# ppp6r3 (Protein phosphatase 6, regulatory subunit 3), Danio rerio

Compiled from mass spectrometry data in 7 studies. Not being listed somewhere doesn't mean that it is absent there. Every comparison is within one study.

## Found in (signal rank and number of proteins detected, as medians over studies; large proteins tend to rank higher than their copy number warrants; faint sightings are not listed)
  gastrointestinal tract	rank 580 of 1700 (1 study)
  embryo	rank 1600 of 5700 (2 studies, 1200 to 2100)
  PAC2 cells	rank 2000 of 6400 (1 study)
  larval trunk	rank 2400 of 5700 (1 study)
  sperm	rank 2400 of 4700 (1 study)
  atrium	rank 3600 of 5300 (1 study)